**AP3D1 – AP-3 complex subunit delta in Gallus gallus**

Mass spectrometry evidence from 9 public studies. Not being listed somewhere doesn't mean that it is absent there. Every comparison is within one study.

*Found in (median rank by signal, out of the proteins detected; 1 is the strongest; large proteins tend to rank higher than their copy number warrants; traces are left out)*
  bursa of Fabricius (Gallus gallus with Reticuloendotheliosis virus): no. 460 of 5600 (1 study)
  brain: no. 1100 of 6300 (1 study)
  liver: no. 1300 of 5300 (1 study)
  DT40 cells: no. 1400 of 5100 (2 studies, 1200 to 1500)
  chondrogenic micromass culture: no. 1500 of 5900 (1 study)
  embryonic fibroblasts: no. 950 of 2300 (1 study)
  midbrain: no. 1700 of 5800 (1 study)

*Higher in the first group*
  chondrogenic micromass cultures from chicken embryonic limb bud chondroprogenitor cells; day 15 vs day 1 of chondrogenic culture: 1.6-fold (n=3)
  chondrogenic micromass cultures from chicken embryonic limb bud chondroprogenitor cells; day 6 vs day 1 of chondrogenic culture: 1.5-fold (n=3)

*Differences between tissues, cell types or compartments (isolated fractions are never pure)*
  Gallus gallus embryo cells; migrasomes (collagen) vs cell body: 1.3-fold lower (n=3)
  Gallus gallus embryo cells; migrasomes (trypsin) vs cell body: 1.6-fold lower (n=2)